# Gfra2 GDNF family receptor alpha-2, Mus musculus

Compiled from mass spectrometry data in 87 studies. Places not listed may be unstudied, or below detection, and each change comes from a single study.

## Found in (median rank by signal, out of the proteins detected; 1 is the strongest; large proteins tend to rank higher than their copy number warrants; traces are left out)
* cerebrospinal fluid  #320 of 1500 (6 studies, 170 to 330)
* thalamus  #1900 of 8800 (1 study)
* hypothalamus  #1800 of 6300 (5 studies, 650 to 4200)
* striatum  #2200 of 6500 (5 studies, 1600 to 2700)
* prefrontal cortex  #2400 of 6200 (3 studies, 1900 to 2600)
* blood myeloid cells  #2500 of 6000 (1 study)
* cerebral cortex  #2700 of 6300 (11 studies, middle half 2300 to 2800)
* brain  #2900 of 6600 (21 studies, middle half 2200 to 3400)
* splenic red pulp macrophages  #3100 of 6400 (1 study)
* cortical neurons  #4100 of 8600 (1 study)
* hippocampal graft (Homo sapiens with Mus musculus)  #3900 of 7600 (1 study)
* hippocampus  #3400 of 5900 (12 studies, middle half 2700 to 4000)
* cortex  #3400 of 5400 (2 studies, 2700 to 4000)
* corpus callosum  #3100 of 4500 (1 study)
* retina  #3800 of 6700 (4 studies, 1700 to 4700)
* hippocampal neurons  #4200 of 8000 (1 study)
* lung  #4400 of 8400 (3 studies, 1500 to 5400)
* primary neurons  #4900 of 9200 (1 study)
* glomerulus  #4700 of 7400 (2 studies, 4300 to 5100)
* dorsal root ganglion  #5000 of 7900 (3 studies, 3300 to 5200)
* spleen  #5300 of 8300 (3 studies, 4700 to 5600)
* kidney glomerulus  #5700 of 8800 (1 study)
* liver  #6500 of 11000 (1 study)
* kidney  #6800 of 11000 (1 study)

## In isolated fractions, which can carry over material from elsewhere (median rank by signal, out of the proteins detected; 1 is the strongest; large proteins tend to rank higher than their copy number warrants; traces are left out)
* striatum, synaptosomes  #2100 of 7800 (1 study)
* cerebral cortex, synaptosomes  #2300 of 8100 (1 study)

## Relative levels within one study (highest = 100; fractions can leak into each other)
* cerebral cortex 100, cerebellum 50, hippocampus 47
* brain 100, liver 29, kidney 25
* frontal cortex 100, striatum 96, tectum 94, olfactory bulb 73, down to cerebellum 17

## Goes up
* sorted CD45-intermediate B220-intermediate IgM-negative pro- and pre-B cell precursors from bone marrow of mice; leukemia with heterozygous mutant IL7R vs control pro/pre-B cells: 2.9-fold (n=3)
* sorted CD45-intermediate B220-intermediate IgM-negative pro- and pre-B cell precursors from bone marrow of mice; leukemia with homozygous mutant IL7R vs control pro/pre-B cells: 4.4-fold (n=3)
* kidney of C57BL/6J mice; 4 weeks vs 1 week of age: 7.6-fold (n=10)
* liver of C57BL/6J mice; 4 weeks vs 1 week of age: 3.8-fold (n=10)
* spleen of C57BL/6J mice; 4 weeks vs 1 week of age: 2-fold (n=10)

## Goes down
* secreted proteins in concentrated culture supernatant of mouse 9091 pancreatic cancer cells; trametinib plus nintedanib (3 days) vs untreated: 26-fold (n=3)
* secreted proteins in concentrated culture supernatant of mouse 9091 pancreatic cancer cells; trametinib plus nintedanib (7 days) vs untreated: quantified only in 9091 control (n=3)
* cerebrospinal fluid of mice; 18 months vs 3 months of age, A30P transgenic: 1.6-fold (n=6)
* inguinal white adipose tissue of adult male C57BL/6J mice; high-fat diet-induced obesity vs chow-fed control: quantified only in chow control (n=5)
* synaptic membrane fraction from striatum of mice; glutamatergic neuron-specific Fbxo7 knockout vs wild type: 1.6-fold (n=3)

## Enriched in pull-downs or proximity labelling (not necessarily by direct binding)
* primary hippocampal neurons from wild-type neonatal mice cultured to DIV12, biotinylated by antibody-guided proximity labeling; anti-IgLON5 antibody-induced IgLON5 cluster proximity labeling vs control IgG labeling: 7.5-fold (n=4)

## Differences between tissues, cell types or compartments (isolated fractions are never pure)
* Mus musculus; cerebellum vs frontal cortex: 6.1-fold lower (n=8)
* Mus musculus; hippocampus vs cerebral cortex: 2.3-fold lower (n=16)
* Mus musculus; kidney vs brain: 4.1-fold lower (n=2)
* Mus musculus; liver vs brain: 3.4-fold lower (n=2)